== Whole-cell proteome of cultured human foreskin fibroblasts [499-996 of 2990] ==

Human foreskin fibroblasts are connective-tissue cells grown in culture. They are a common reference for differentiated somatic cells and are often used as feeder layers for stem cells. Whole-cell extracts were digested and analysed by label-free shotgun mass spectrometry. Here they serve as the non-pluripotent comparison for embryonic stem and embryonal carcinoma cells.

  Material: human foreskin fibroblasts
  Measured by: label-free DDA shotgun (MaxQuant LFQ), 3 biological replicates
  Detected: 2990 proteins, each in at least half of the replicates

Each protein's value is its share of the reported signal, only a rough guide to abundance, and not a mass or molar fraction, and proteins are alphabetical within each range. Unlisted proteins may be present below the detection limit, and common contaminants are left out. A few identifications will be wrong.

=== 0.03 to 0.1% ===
gene	accession	name
APEX1	P27695	DNA repair nuclease/redox regulator APEX1
APMAP	Q9HDC9	Adipocyte plasma membrane-associated protein
ARL6IP5	O75915	PRA1 family protein 3
CAD	P27708	Multifunctional protein CAD
CAPZA1	P52907	F-actin-capping protein subunit alpha-1
CLTA	P09496	Clathrin light chain A
EIF3C/EIF3CL	Q99613	Eukaryotic translation initiation factor 3 subunit C
EPHX1	P07099	Epoxide hydrolase 1
FABP5	Q01469	Fatty acid-binding protein 5
FAM114A1	Q8IWE2	Protein NOXP20
G3BP1	Q13283	Ras GTPase-activating protein-binding protein 1
GBA1	P04062	Lysosomal acid glucosylceramidase
IFI16	Q16666	Gamma-interferon-inducible protein 16
IRF2BPL	Q9H1B7	Probable E3 ubiquitin-protein ligase IRF2BPL
ITGAV	P06756	Integrin alpha-V
KTN1	Q86UP2	Kinectin
LARS1	Q9P2J5	Leucine--tRNA ligase, cytoplasmic
LMAN1	P49257	Protein ERGIC-53
PGLS	O95336	6-phosphogluconolactonase
PLOD3	O60568	Multifunctional procollagen lysine hydroxylase and glycosyltransferase LH3
PSMC6	P62333	26S proteasome regulatory subunit 10B
PSMD3	O43242	26S proteasome non-ATPase regulatory subunit 3
RPS6	P62753	Small ribosomal subunit protein eS6
RTCB	Q9Y3I0	RNA-splicing ligase RtcB homolog
TFRC	P02786	Transferrin receptor protein 1
TMED10	P49755	Transmembrane emp24 domain-containing protein 10
TPT1	P13693	Translationally-controlled tumor protein
TRIM28	Q13263	Transcription intermediary factor 1-beta
USO1	O60763	General vesicular transport factor p115

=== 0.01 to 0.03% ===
gene	protein_id	protein_name
ABCE1	P61221	ATP-binding cassette sub-family E member 1
ACAA2	P42765	3-ketoacyl-CoA thiolase, mitochondrial
ACACA	Q13085	Acetyl-CoA carboxylase 1
ACADVL	P49748	Very long-chain specific acyl-CoA dehydrogenase, mitochondrial
ACOT1/ACOT2	Q86TX2	Acyl-coenzyme A thioesterase 1
ACOT7	O00154	Cytosolic acyl coenzyme A thioester hydrolase
ACOT9	Q9Y305	Acyl-coenzyme A thioesterase 9, mitochondrial
ACSL3	O95573	Fatty acid CoA ligase Acsl3
ACSL4	O60488	Long-chain-fatty-acid--CoA ligase 4
ADAR	P55265	Double-stranded RNA-specific adenosine deaminase
ADD1	P35611	Alpha-adducin
ADD3	Q9UEY8	Gamma-adducin
ADH1B/ADH1A	P00325	All-trans-retinol dehydrogenase [NAD(+)] ADH1B
ADK	P55263	Adenosine kinase
AHNAK2	Q8IVF2	Protein AHNAK2
AHSA1	O95433	Activator of 90 kDa heat shock protein ATPase homolog 1
AIFM1	O95831	Apoptosis-inducing factor 1, mitochondrial
AIMP1	Q12904	Aminoacyl tRNA synthase complex-interacting multifunctional protein 1
AK1	P00568	Adenylate kinase isoenzyme 1
AK2	P54819	Adenylate kinase 2, mitochondrial
AK3	Q9UIJ7	GTP:AMP phosphotransferase AK3, mitochondrial
AKAP12	Q02952	A-kinase anchor protein 12
AKR1C1	Q04828	Aldo-keto reductase family 1 member C1
AKR7A2	O43488	Aflatoxin B1 aldehyde reductase member 2
ALDH18A1	P54886	Delta-1-pyrroline-5-carboxylate synthase
ALDH1L2	Q3SY69	Mitochondrial 10-formyltetrahydrofolate dehydrogenase
ALDH2	P05091	Aldehyde dehydrogenase, mitochondrial
ALDH9A1	P49189	4-trimethylaminobutyraldehyde dehydrogenase
ALYREF	Q86V81	THO complex subunit 4
ANP32A	P39687	Acidic leucine-rich nuclear phosphoprotein 32 family member A
ANP32B	Q92688	Acidic leucine-rich nuclear phosphoprotein 32 family member B
ANXA7	P20073	Annexin A7
AP1B1	Q10567	AP-1 complex subunit beta-1
AP2A2	O94973	AP-2 complex subunit alpha-2
AP3B1	O00203	AP-3 complex subunit beta-1
AP3D1	O14617	AP-3 complex subunit delta-1
APOE	P02649	Apolipoprotein E
APRT	P07741	Adenine phosphoribosyltransferase
ARF4	P18085	ADP-ribosylation factor 4
ARL8B	Q9NVJ2	ADP-ribosylation factor-like protein 8B
ASS1	P00966	Argininosuccinate synthase
ATAD3A	Q9NVI7	ATPase family AAA domain-containing protein 3A
ATP1B3	P54709	Sodium/potassium-transporting ATPase subunit beta-3
ATP5F1C	P36542	ATP synthase F(1) complex subunit gamma, mitochondrial
ATP5MG	O75964	ATP synthase F(0) complex subunit g, mitochondrial
ATP5PB	P24539	ATP synthase peripheral stalk subunit b, mitochondrial
ATP5PD	O75947	ATP synthase peripheral stalk subunit d, mitochondrial
ATP6V0D1	P61421	V-type proton ATPase subunit d 1
ATP6V1B2	P21281	V-type proton ATPase subunit B, brain isoform
BAG2	O95816	BAG family molecular chaperone regulator 2
BANF1	O75531	Barrier-to-autointegration factor
BCAP31	P51572	B-cell receptor-associated protein 31
BCAT1	P54687	Branched-chain-amino-acid aminotransferase, cytosolic
BLVRA	P53004	Biliverdin reductase A
BLVRB	P30043	Flavin reductase (NADPH)
BSG	P35613	Basigin
BZW1	Q7L1Q6	eIF5-mimic protein 2
C1QBP	Q07021	Complement component 1 Q subcomponent-binding protein, mitochondrial
CACYBP	Q9HB71	Calcyclin-binding protein
CAPZA2	P47755	F-actin-capping protein subunit alpha-2
CAST	P20810	Calpastatin
CAV2	P51636	Caveolin-2
CBR3	O75828	Carbonyl reductase [NADPH] 3
CCDC80	Q76M96	Coiled-coil domain-containing protein 80
CD151	P48509	CD151 antigen
CD9	P21926	CD9 antigen
CDC37	Q16543	Hsp90 co-chaperone Cdc37
CFL2	Q9Y281	Cofilin-2
CMPK1	P30085	UMP-CMP kinase
CNBP	P62633	CCHC-type zinc finger nucleic acid binding protein
CNDP2	Q96KP4	Cytosolic non-specific dipeptidase
CNN2	Q99439	Calponin-2
CNP	P09543	2',3'-cyclic-nucleotide 3'-phosphodiesterase
COL1A1	P02452	Collagen alpha-1(I) chain
COL1A2	P08123	Collagen alpha-2(I) chain
COMT	P21964	Catechol O-methyltransferase
COPE	O14579	Coatomer subunit epsilon
COPS6	Q7L5N1	COP9 signalosome complex subunit 6
CORO1B	Q9BR76	Coronin-1B
COTL1	Q14019	Coactosin-like protein
COX5A	P20674	Cytochrome c oxidase subunit 5A, mitochondrial
COX5B	P10606	Cytochrome c oxidase subunit 5B, mitochondrial
COX6A1	P12074	Cytochrome c oxidase subunit 6A1, mitochondrial
COX6B1	P14854	Cytochrome c oxidase subunit 6B1
COX6C	P09669	Cytochrome c oxidase subunit 6C
CPNE1	Q99829	Copine-1
CRTAP	O75718	Cartilage-associated protein
CRYAB	P02511	Alpha-crystallin B chain
CSDE1	O75534	Cold shock domain-containing protein E1
CSNK2A1/CSNK2A3	P68400	Casein kinase II subunit alpha
CSRP1	P21291	Cysteine and glycine-rich protein 1
CTNNB1	P35222	Catenin beta-1
CTNND1	O60716	Catenin delta-1
CTSA	P10619	Lysosomal protective protein
CTTN	Q14247	Src substrate cortactin
CYCS	P99999	Cytochrome c
CYFIP1	Q7L576	Cytoplasmic FMR1-interacting protein 1
CYP51A1	Q16850	Lanosterol 14-alpha demethylase
DAZAP1	Q96EP5	DAZ-associated protein 1
DCN	P07585	Decorin
DCTN1	Q14203	Dynactin subunit 1
DCTN2	Q13561	Dynactin subunit 2
DDT/DDTL	P30046	D-dopachrome decarboxylase
DDX6	P26196	Probable ATP-dependent RNA helicase DDX6
DHCR24	Q15392	Delta(24)-sterol reductase
DHX15	O43143	ATP-dependent RNA helicase DHX15
DLAT	P10515	Dihydrolipoyllysine-residue acetyltransferase component of pyruvate dehydrogenase complex, mitochondrial
DLST	P36957	Dihydrolipoyllysine-residue succinyltransferase component of 2-oxoglutarate dehydrogenase complex, mitochondrial
DNAJA1	P31689	DnaJ homolog subfamily A member 1
DNAJC13	O75165	DnaJ homolog subfamily C member 13
DNM1L	O00429	Dynamin-1-like protein
DNM2	P50570	Dynamin-2
DYNC1I2	Q13409	Cytoplasmic dynein 1 intermediate chain 2
ECE1	P42892	Endothelin-converting enzyme 1
ECI2	O75521	Enoyl-CoA delta isomerase 2
EFTUD2	Q15029	116 kDa U5 small nuclear ribonucleoprotein component
EHD3	Q9NZN3	EH domain-containing protein 3
EIF2S1	P05198	Eukaryotic translation initiation factor 2 subunit 1
EIF2S2	P20042	Eukaryotic translation initiation factor 2 subunit 2
EIF3D	O15371	Eukaryotic translation initiation factor 3 subunit D
EIF3E	P60228	Eukaryotic translation initiation factor 3 subunit E
EIF3F	O00303	Eukaryotic translation initiation factor 3 subunit F
EIF3H	O15372	Eukaryotic translation initiation factor 3 subunit H
EIF3I	Q13347	Eukaryotic translation initiation factor 3 subunit I
EIF3K	Q9UBQ5	Eukaryotic translation initiation factor 3 subunit K
EIF3L	Q9Y262	Eukaryotic translation initiation factor 3 subunit L
EIF3M	Q7L2H7	Eukaryotic translation initiation factor 3 subunit M
EIF4A2	Q14240	Eukaryotic initiation factor 4A-II
EIF4A3	P38919	Eukaryotic initiation factor 4A-III
EIF4G2	P78344	Eukaryotic translation initiation factor 4 gamma 2
EIF4H	Q15056	Eukaryotic translation initiation factor 4H
EIF6	P56537	Eukaryotic translation initiation factor 6
ELOB	Q15370	Elongin-B
ELOC	Q15369	Elongin-C
ENO2	P09104	Gamma-enolase
ERAP1	Q9NZ08	Endoplasmic reticulum aminopeptidase 1
ERGIC1	Q969X5	Endoplasmic reticulum-Golgi intermediate compartment protein 1
ERLIN2	O94905	Erlin-2
ETF1	P62495	Eukaryotic peptide chain release factor subunit 1
ETFB	P38117	Electron transfer flavoprotein subunit beta
ETHE1	O95571	Persulfide dioxygenase ETHE1, mitochondrial
EWSR1	Q01844	RNA-binding protein EWS
EZR	P15311	Ezrin
FAM120A	Q9NZB2	Constitutive coactivator of PPAR-gamma-like protein 1
FAP	Q12884	Prolyl endopeptidase FAP
FARSB	Q9NSD9	Phenylalanine--tRNA ligase beta subunit
FBL	P22087	rRNA 2'-O-methyltransferase fibrillarin
FBLN1	P23142	Fibulin-1
FDXR	P22570	NADPH:adrenodoxin oxidoreductase, mitochondrial
FERMT2	Q96AC1	Fermitin family homolog 2
FHL2	Q14192	Four and a half LIM domains protein 2
FKBP3	Q00688	Peptidyl-prolyl cis-trans isomerase FKBP3
FKBP4	Q02790	Peptidyl-prolyl cis-trans isomerase FKBP4
FLII	Q13045	Protein flightless-1 homolog
FLNB	O75369	Filamin-B
FLOT1	O75955	Flotillin-1
FTH1	P02794	Ferritin heavy chain
FTL	P02792	Ferritin light chain
FUBP1	Q96AE4	Far upstream element-binding protein 1
FUS	P35637	RNA-binding protein FUS
FYCO1	Q9BQS8	FYVE and coiled-coil domain-containing protein 1
GAA	P10253	Lysosomal alpha-glucosidase
GART	P22102	Trifunctional purine biosynthetic protein adenosine-3
GDI1	P31150	Rab GDP dissociation inhibitor alpha
GET3	O43681	ATPase GET3
GFPT1	Q06210	Glutamine--fructose-6-phosphate aminotransferase [isomerizing] 1
GLG1	Q92896	Golgi apparatus protein 1
GLO1	Q04760	Lactoylglutathione lyase
GLRX3	O76003	Glutaredoxin-3
GNA11	P29992	Guanine nucleotide-binding protein subunit alpha-11
GNB1	P62873	Guanine nucleotide-binding protein G(I)/G(S)/G(T) subunit beta-1
GNG12	Q9UBI6	Guanine nucleotide-binding protein G(I)/G(S)/G(O) subunit gamma-12
GNPDA1	P46926	Glucosamine-6-phosphate deaminase 1
GNS	P15586	N-acetylglucosamine-6-sulfatase
GOT1	P17174	Aspartate aminotransferase, cytoplasmic
GPD2	P43304	Glycerol-3-phosphate dehydrogenase, mitochondrial
GPX8	Q8TED1	Probable glutathione peroxidase 8
GRHPR	Q9UBQ7	Glyoxylate reductase/hydroxypyruvate reductase
GRN	P28799	Progranulin
GSPT1	P15170	Eukaryotic peptide chain release factor GTP-binding subunit ERF3A
GSR	P00390	Glutathione reductase, mitochondrial
GSTK1	Q9Y2Q3	Glutathione S-transferase kappa 1
GSTM2	P28161	Glutathione S-transferase Mu 2
H1-0	P07305	Histone H1.0
H2AZ2/H2AZ1	Q71UI9	Histone H2A.V
H2BC21/H2BC3/H2BC17/…	Q16778	Histone H2B type 2-E
HACD3	Q9P035	Very-long-chain (3R)-3-hydroxyacyl-CoA dehydratase 3
HADH	Q16836	Hydroxyacyl-coenzyme A dehydrogenase, mitochondrial
HARS1	P12081	Histidine--tRNA ligase, cytoplasmic
HDGF	P51858	Hepatoma-derived growth factor
HGS	O14964	Hepatocyte growth factor-regulated tyrosine kinase substrate
HIBADH	P31937	3-hydroxyisobutyrate dehydrogenase, mitochondrial
HM13	Q8TCT9	Signal peptide peptidase
HMGA1	P17096	High mobility group protein HMG-I/HMG-Y
HMGB2	P26583	High mobility group protein B2
HNRNPA0	Q13151	Heterogeneous nuclear ribonucleoprotein A0
HNRNPDL	O14979	Heterogeneous nuclear ribonucleoprotein D-like
HNRNPH2	P55795	Heterogeneous nuclear ribonucleoprotein H2
HNRNPUL1	Q9BUJ2	Heterogeneous nuclear ribonucleoprotein U-like protein 1
HNRNPUL2	Q1KMD3	Heterogeneous nuclear ribonucleoprotein U-like protein 2
HP1BP3	Q5SSJ5	Heterochromatin protein 1-binding protein 3
HSD17B10	Q99714	3-hydroxyacyl-CoA dehydrogenase type-2
HSD17B12	Q53GQ0	Very-long-chain 3-oxoacyl-CoA reductase
HSPE1-MOB4	S4R3N1	10 kDa heat shock protein, mitochondrial
HSPH1	Q92598	Heat shock protein 105 kDa
HUWE1	Q7Z6Z7	E3 ubiquitin-protein ligase HUWE1
IARS2	Q9NSE4	Isoleucine--tRNA ligase, mitochondrial
IDH2	P48735	Isocitrate dehydrogenase [NADP], mitochondrial
IGF2BP2	Q9Y6M1	Insulin-like growth factor 2 mRNA-binding protein 2
IGF2BP3	O00425	Insulin-like growth factor 2 mRNA-binding protein 3
IGF2R	P11717	Cation-independent mannose-6-phosphate receptor
IKBIP	Q70UQ0	Inhibitor of nuclear factor kappa-B kinase-interacting protein
ILK	Q13418	Scaffold protein ILK
INF2	Q27J81	Inverted formin-2
IPO7	O95373	Importin-7
ITGA2	P17301	Integrin alpha-2
ITGA5	P08648	Integrin alpha-5
KANK2	Q63ZY3	KN motif and ankyrin repeat domain-containing protein 2
KARS1	Q15046	Lysine--tRNA ligase
KCTD12	Q96CX2	BTB/POZ domain-containing protein KCTD12
KHDRBS1	Q07666	KH domain-containing, RNA-binding, signal transduction-associated protein 1
KIF5B	P33176	Kinesin-1 heavy chain
KPNA4	O00629	Importin subunit alpha-3
KPNA6	O60684	Importin subunit alpha-7
LAMTOR1	Q6IAA8	Ragulator complex protein LAMTOR1
LAP3	P28838	Cytosol aminopeptidase
LASP1	Q14847	LIM and SH3 domain protein 1
LMAN2	Q12907	Vesicular integral-membrane protein VIP36
LONP1	P36776	Lon protease homolog, mitochondrial
LPP	Q93052	Lipoma-preferred partner
LRPAP1	P30533	Alpha-2-macroglobulin receptor-associated protein
LRRC47	Q8N1G4	Leucine-rich repeat-containing protein 47
LTA4H	P09960	Leukotriene A-4 hydrolase
MACROH2A1	O75367	Core histone macro-H2A.1
MANF	P55145	Mesencephalic astrocyte-derived neurotrophic factor
MAP1LC3B/MAP1LC3B2	Q9GZQ8	Microtubule-associated protein 1 light chain 3 beta
MAPK15	Q8TD08	Mitogen-activated protein kinase 15
MAPK3	P27361	Mitogen-activated protein kinase 3
MAPRE1	Q15691	Microtubule-associated protein RP/EB family member 1
MARCKS	P29966	Myristoylated alanine-rich C-kinase substrate
MARS1	P56192	Methionine--tRNA ligase, cytoplasmic
MAT2A	P31153	S-adenosylmethionine synthase isoform type-2
MGST1	P10620	Microsomal glutathione S-transferase 1
MGST3	O14880	Glutathione S-transferase 3, mitochondrial
MLEC	Q14165	Malectin
MMP14	P50281	Matrix metalloproteinase-14
MOGS	Q13724	Mannosyl-oligosaccharide glucosidase
MRC2	Q9UBG0	C-type mannose receptor 2
MT-CO2	P00403	Cytochrome c oxidase subunit 2
MT1X/MT2A/MT1G	P80297	Metallothionein-1X
MTAP	Q13126	S-methyl-5'-thioadenosine phosphorylase
MTPN	P58546	Myotrophin
MVD	P53602	Diphosphomevalonate decarboxylase
MYDGF	Q969H8	Myeloid-derived growth factor
MYO1D	O94832	Unconventional myosin-Id
NAA15	Q9BXJ9	N-alpha-acetyltransferase 15, NatA auxiliary subunit
NAGK	Q9UJ70	N-acetyl-D-glucosamine kinase
NANS	Q9NR45	N-acetylneuraminate-9-phosphate synthase
NAP1L4	Q99733	Nucleosome assembly protein 1-like 4
NAPA	P54920	Alpha-soluble NSF attachment protein
NCKAP1	Q9Y2A7	Nck-associated protein 1
NDUFA4	O00483	Cytochrome c oxidase subunit NDUFA4
NDUFA9	Q16795	NADH dehydrogenase [ubiquinone] 1 alpha subcomplex subunit 9, mitochondrial
NDUFS1	P28331	NADH-ubiquinone oxidoreductase 75 kDa subunit, mitochondrial
NDUFS3	O75489	NADH dehydrogenase [ubiquinone] iron-sulfur protein 3, mitochondrial
NES	P48681	Nestin
NMT1	P30419	Glycylpeptide N-tetradecanoyltransferase 1
NNT	Q13423	NAD(P) transhydrogenase, mitochondrial
NOMO1/NOMO3	Q15155	BOS complex subunit NOMO1
NOP56	O00567	Nucleolar protein 56
NOP58	Q9Y2X3	Nucleolar protein 58
NPC2	P61916	NPC intracellular cholesterol transporter 2
NPTN	Q9Y639	Neuroplastin
NSF	P46459	Vesicle-fusing ATPase
NUCB1	Q02818	Nucleobindin-1
NUDC	Q9Y266	Nuclear migration protein nudC
NUDT21	O43809	Cleavage and polyadenylation specificity factor subunit 5
NUMA1	Q14980	Nuclear mitotic apparatus protein 1
NUTF2	P61970	Nuclear transport factor 2
OAT	P04181	Ornithine aminotransferase, mitochondrial
OGDH	Q02218	2-oxoglutarate dehydrogenase complex component E1
OLA1	Q9NTK5	Obg-like ATPase 1
OTUB1	Q96FW1	Ubiquitin thioesterase OTUB1
OXCT1	P55809	Succinyl-CoA:3-ketoacid coenzyme A transferase 1, mitochondrial
P3H1	Q32P28	Prolyl 3-hydroxylase 1
PABPC4	Q13310	Polyadenylate-binding protein 4
PAK2	Q13177	Serine/threonine-protein kinase PAK 2
PALLD	Q8WX93	Palladin
PARP1	P09874	Poly [ADP-ribose] polymerase 1
PCMT1	P22061	Protein-L-isoaspartate(D-aspartate) O-methyltransferase
PCNA	P12004	Proliferating cell nuclear antigen
PDHA1	P08559	Pyruvate dehydrogenase E1 component subunit alpha, somatic form, mitochondrial
PDHB	P11177	Pyruvate dehydrogenase E1 component subunit beta, mitochondrial
PDIA5	Q14554	Protein disulfide-isomerase A5
PDLIM7	Q9NR12	PDZ and LIM domain protein 7
PEA15	Q15121	Astrocytic phosphoprotein PEA-15
PFAS	O15067	Phosphoribosylformylglycinamidine synthase
PFKL	P17858	ATP-dependent 6-phosphofructokinase, liver type
PFKP	Q01813	ATP-dependent 6-phosphofructokinase, platelet type
PFN2	P35080	Profilin-2
PGM1	P36871	Phosphoglucomutase-1
PHPT1	Q9NRX4	14 kDa phosphohistidine phosphatase
PLOD1	Q02809	Procollagen-lysine,2-oxoglutarate 5-dioxygenase 1
PLPP3	O14495	Phospholipid phosphatase 3
POFUT1	Q9H488	GDP-fucose protein O-fucosyltransferase 1
POR	P16435	NADPH--cytochrome P450 reductase
PPP1CB	P62140	Serine/threonine-protein phosphatase PP1-beta catalytic subunit
PPP2CA	P67775	Serine/threonine-protein phosphatase 2A catalytic subunit alpha isoform
PRCP	P42785	Lysosomal Pro-X carboxypeptidase
PRMT1	Q99873	Protein arginine N-methyltransferase 1
PRPF19	Q9UMS4	Pre-mRNA-processing factor 19
PSIP1	O75475	PC4 and SFRS1-interacting protein
PSMA2	P25787	Proteasome subunit alpha type-2
PSMA3	P25788	Proteasome subunit alpha type-3
PSMA4	P25789	Proteasome subunit alpha type-4
PSMA5	P28066	Proteasome subunit alpha type-5
PSMB2	P49721	Proteasome subunit beta type-2
PSMB3	P49720	Proteasome subunit beta type-3
PSMB4	P28070	Proteasome subunit beta type-4
PSMB5	P28074	Proteasome subunit beta type-5
PSMB6	P28072	Proteasome subunit beta type-6
PSMB7	Q99436	Proteasome subunit beta type-7
PSMC1	P62191	26S proteasome regulatory subunit 4
PSMC2	P35998	26S proteasome regulatory subunit 7
PSMC3	R4GNH3	26S proteasome regulatory subunit 6A
PSMC4	P43686	26S proteasome regulatory subunit 6B
PSMC5	P62195	26S proteasome regulatory subunit 8
PSMD11	O00231	26S proteasome non-ATPase regulatory subunit 11
PSMD12	O00232	26S proteasome non-ATPase regulatory subunit 12
PSMD13	Q9UNM6	26S proteasome non-ATPase regulatory subunit 13
PSMD14	O00487	26S proteasome non-ATPase regulatory subunit 14
PSMD4	P55036	26S proteasome non-ATPase regulatory subunit 4
PSMD5	Q16401	26S proteasome non-ATPase regulatory subunit 5
PSMD6	Q15008	26S proteasome non-ATPase regulatory subunit 6
PSMD7	P51665	26S proteasome non-ATPase regulatory subunit 7
PSMD8	P48556	26S proteasome non-ATPase regulatory subunit 8
PSME2	Q9UL46	Proteasome activator complex subunit 2
PTK7	Q13308	Inactive tyrosine-protein kinase 7
PTPN11	Q06124	Tyrosine-protein phosphatase non-receptor type 11
PUF60	Q9UHX1	Poly(U)-binding-splicing factor PUF60
PYGL	P06737	Glycogen phosphorylase, liver form
QARS1	P47897	Glutamine--tRNA ligase
QPRT	Q15274	Nicotinate-nucleotide pyrophosphorylase [carboxylating]
RAB11B	Q15907	Ras-related protein Rab-11B
RAB13	P51153	Ras-related protein Rab-13
RAB14	P61106	Ras-related protein Rab-14
RAB1B	Q9H0U4	Ras-related protein Rab-1B
RAB2A	P61019	Ras-related protein Rab-2A
RAB6A	P20340	Ras-related protein Rab-6A
RAI14	Q9P0K7	Ankycorbin
RALA	P11233	Ras-related protein Ral-A
RALY	Q9UKM9	RNA-binding protein Raly
RANBP1	P43487	Ran-specific GTPase-activating protein
RBBP4	Q09028	Histone-binding protein RBBP4
RCN3	Q96D15	Reticulocalbin-3
RECK	O95980	Reversion-inducing cysteine-rich protein with Kazal motifs
RHOG	P84095	Rho-related GTP-binding protein RhoG
RNPEP	Q9H4A4	Aminopeptidase B
RPL29	P47914	Large ribosomal subunit protein eL29
RPL34	P49207	Large ribosomal subunit protein eL34
RPL35A	P18077	Large ribosomal subunit protein eL33
RPL36	Q9Y3U8	Large ribosomal subunit protein eL36
RPL37A	P61513	Large ribosomal subunit protein eL43
RPS10	P46783	Small ribosomal subunit protein eS10
RPS15	P62841	Small ribosomal subunit protein uS19
RPS17	P08708	Small ribosomal subunit protein eS17
RPS23	P62266	Small ribosomal subunit protein uS12
RPS24	P62847	Small ribosomal subunit protein eS24
RPS26/RPS26P11	P62854	Small ribosomal subunit protein eS26
RPS27	P42677	Small ribosomal subunit protein eS27
RPS29	P62273	Small ribosomal subunit protein uS14
RRAS	P10301	Ras-related protein R-Ras
RSL1D1	O76021	Ribosomal L1 domain-containing protein 1
RTN3	O95197	Reticulon-3
RTRAF	Q9Y224	RNA transcription, translation and transport factor protein
RUVBL1	Q9Y265	RuvB-like 1
RUVBL2	Q9Y230	RuvB-like 2
S100A13	Q99584	Protein S100-A13
SALL2	Q9Y467	Sal-like protein 2
SAMHD1	Q9Y3Z3	Deoxynucleoside triphosphate triphosphohydrolase SAMHD1
SAR1A	Q9NR31	Small COPII coat GTPase SAR1A
SARS1	P49591	Serine--tRNA ligase, cytoplasmic
SCP2	P22307	Sterol carrier protein 2
SCRN1	Q12765	Secernin-1
SDHA	P31040	Succinate dehydrogenase [ubiquinone] flavoprotein subunit, mitochondrial
SEC13	P55735	Protein SEC13 homolog
SEC22B	O75396	Vesicle-trafficking protein SEC22b
SEC24C	P53992	Protein transport protein Sec24C
SEC24D	O94855	Protein transport protein Sec24D
SEC61A1/SEC61A2	P61619	Protein transport protein Sec61 subunit alpha isoform 1
SELENBP1	Q13228	Methanethiol oxidase
SERBP1	Q8NC51	SERPINE1 mRNA-binding protein 1
SERPINE2	P07093	Glia-derived nexin
SF3A1	Q15459	Splicing factor 3A subunit 1
SF3B1	O75533	Splicing factor 3B subunit 1
SF3B2	Q13435	Splicing factor 3B subunit 2
SF3B3	Q15393	Splicing factor 3B subunit 3
SFXN3	Q9BWM7	Sideroflexin-3
SH3BGRL	O75368	Adapter SH3BGRL
SLC25A1	P53007	Tricarboxylate transport protein, mitochondrial
SLC25A24	Q6NUK1	Mitochondrial adenyl nucleotide antiporter SLC25A24
SLC25A5	P05141	ADP/ATP translocase 2
SNRNP200	O75643	U5 small nuclear ribonucleoprotein 200 kDa helicase
SNRNP70	P08621	U1 small nuclear ribonucleoprotein 70 kDa
SNRPA	P09012	U1 small nuclear ribonucleoprotein A
SNRPD1	P62314	Small nuclear ribonucleoprotein Sm D1
SNRPD3	P62318	Small nuclear ribonucleoprotein Sm D3
SNRPF	P62306	Small nuclear ribonucleoprotein F
SNRPN/SNRPB	P63162	Small nuclear ribonucleoprotein-associated protein N
SNU13	P55769	NHP2-like protein 1
SNX2	O60749	Sorting nexin-2
SNX3	O60493	Sorting nexin-3
SOD3	P08294	Extracellular superoxide dismutase [Cu-Zn]
SPARC	P09486	SPARC
SQSTM1	Q13501	Sequestosome-1
SRM	P19623	Spermidine synthase
SRSF2	Q01130	Serine/arginine-rich splicing factor 2
SRSF6	Q13247	Serine/arginine-rich splicing factor 6
SRSF7	Q16629	Serine/arginine-rich splicing factor 7
SSB	P05455	Lupus La protein
SSBP1	Q04837	Single-stranded DNA-binding protein, mitochondrial
SSR4	P51571	Translocon-associated protein subunit delta
STAT1	P42224	Signal transducer and activator of transcription 1-alpha/beta
STAT3	P40763	Signal transducer and activator of transcription 3
STMN1	P16949	Stathmin
STOML2	Q9UJZ1	Stomatin-like protein 2, mitochondrial
STRAP	Q9Y3F4	Serine-threonine kinase receptor-associated protein
STT3A	P46977	Dolichyl-diphosphooligosaccharide--protein glycosyltransferase subunit STT3A
SUB1	P53999	Activated RNA polymerase II transcriptional coactivator p15
SUMO2	P61956	Small ubiquitin-related modifier 2
SYPL1	Q16563	Synaptophysin-like protein 1
TARDBP	Q13148	TAR DNA-binding protein 43
TBCA	O75347	Tubulin-specific chaperone A
TES	Q9UGI8	Testin
TMED7	Q9Y3B3	Transmembrane emp24 domain-containing protein 7
TMED9	Q9BVK6	Transmembrane emp24 domain-containing protein 9
TMSB10	P63313	Thymosin beta-10
TMX1	Q9H3N1	Thioredoxin-related transmembrane protein 1
TNPO1	Q92973	Transportin-1
TNS1	Q9HBL0	Tensin-1
TOMM70	O94826	Mitochondrial import receptor subunit TOM70
TOP1	P11387	DNA topoisomerase 1
TPM2	P07951	Tropomyosin beta chain
TPP1	O14773	Tripeptidyl-peptidase 1
TPP2	P29144	Tripeptidyl-peptidase 2
TPR	P12270	Nucleoprotein TPR
TRIM25	Q14258	E3 ubiquitin/ISG15 ligase TRIM25
TRMT112	Q9UI30	Multifunctional methyltransferase subunit TRM112-like protein
TWF2	Q6IBS0	Twinfilin-2
TXNL1	O43396	Thioredoxin-like protein 1
TXNRD1	Q16881	Thioredoxin reductase 1, cytoplasmic
U2AF2	P26368	Splicing factor U2AF 65 kDa subunit
UBA6	A0AVT1	Ubiquitin-like modifier-activating enzyme 6
UBE2I	P63279	SUMO-conjugating enzyme UBC9
UBE2L3	P68036	Ubiquitin-conjugating enzyme E2 L3
UBE2N	P61088	Ubiquitin-conjugating enzyme E2 N
UBE2V1	Q13404	Ubiquitin-conjugating enzyme E2 variant 1
UBR4	Q5T4S7	E3 ubiquitin-protein ligase UBR4
UPF1	Q92900	Regulator of nonsense transcripts 1
UQCRC1	P31930	Cytochrome b-c1 complex subunit 1, mitochondrial
UQCRC2	P22695	Cytochrome b-c1 complex subunit 2, mitochondrial
UROD	P06132	Uroporphyrinogen decarboxylase
USP14	P54578	Ubiquitin carboxyl-terminal hydrolase 14
UTRN	P46939	Utrophin
VAMP3/VAMP2	Q15836	Vesicle-associated membrane protein 3
VASP	P50552	Vasodilator-stimulated phosphoprotein
VDAC3	Q9Y277	Non-selective voltage-gated ion channel VDAC3
VPS29	Q9UBQ0	Vacuolar protein sorting-associated protein 29
YWHAH	Q04917	14-3-3 protein eta